# Rv1465 Possible nitrogen fixation related protein in Mycobacterium tuberculosis

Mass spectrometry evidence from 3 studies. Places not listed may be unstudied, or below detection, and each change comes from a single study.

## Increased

- Mycobacterium tuberculosis H37Rv cultured in Middlebrook 7H9 broth; DETA/NO (6 h) vs untreated: 8.8x (n=3)
- Mycobacterium tuberculosis H37Rv cultured in Middlebrook 7H9 broth; DETA/NO (20 h) vs untreated: 7.1x (n=3)
- Mycobacterium tuberculosis H37Ra cells grown in 7H9 medium with OADC; corramycin (0.125x MIC, 5 d) vs DMSO: 1.8x (n=4)

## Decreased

- Mycobacterium tuberculosis H37Rv cultures in Sauton's medium; zinc-limited vs zinc-replete medium: quantified only in Zn replete (n=3)